## Mus musculus Jdp2 Jun dimerization protein 2 [P97875]

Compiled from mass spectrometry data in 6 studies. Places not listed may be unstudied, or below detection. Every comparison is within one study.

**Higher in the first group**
  LPS plus dexamethasone vs LPS alone (24 h) [bone marrow-derived macrophages differentiated in vitro with M-CSF from C57BL/6J mice]: 7.9x (n=4)
  T-cadherin siRNA vs control siRNA [C2C12 mouse myotubes]: 1.6x (n=4)
  Elp3 knockout vs control, both with 50 nM rapamycin [mouse EPP2 pancreatic cancer cells with doxycycline-induced Cas9]: 2.4x (n=5)
  RANKL vs no RANKL, both with M-CSF and arginine [preosteoclasts derived from mouse bone marrow cells cultured with M-CSF]: quantified only in RANKL + Arg (n=4)

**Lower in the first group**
  200 nM halofuginone (5 h) vs untreated, in eIF2α S/S cells [mouse embryonic fibroblasts with wild-type eIF2α (S/S)]: 1.7x (n=2)
  200 nM halofuginone (5 h) vs untreated, in eIF2α A/A cells [mouse embryonic fibroblasts with non-phosphorylatable eIF2α (S51A, A/A)]: 1.4x (n=2)

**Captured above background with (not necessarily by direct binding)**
  double-stranded ISD vs single-stranded ISD DNA [nucleic acid affinity pull-downs from lysates of mouse RAW 264.7 macrophages]: 3.8x (n=4)
  RNA:ISD hybrid vs single-stranded ISD DNA [nucleic acid affinity pull-downs from lysates of mouse RAW 264.7 macrophages]: 2.2x (n=4)